NPTN – Neuroplastin, Macaca fascicularis

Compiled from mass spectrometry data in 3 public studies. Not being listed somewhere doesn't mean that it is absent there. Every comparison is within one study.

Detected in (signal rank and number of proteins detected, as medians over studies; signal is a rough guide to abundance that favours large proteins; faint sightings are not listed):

  cerebral cortex: rank 180 of 5300 (1 study)
  spinal cord: rank 560 of 5200 (1 study)
  liver: rank 2600 of 4300 (1 study)

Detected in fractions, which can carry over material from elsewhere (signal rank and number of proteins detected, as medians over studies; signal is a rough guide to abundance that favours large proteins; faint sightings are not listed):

  cerebral cortex, synaptosomes: rank 91 of 7900 (1 study)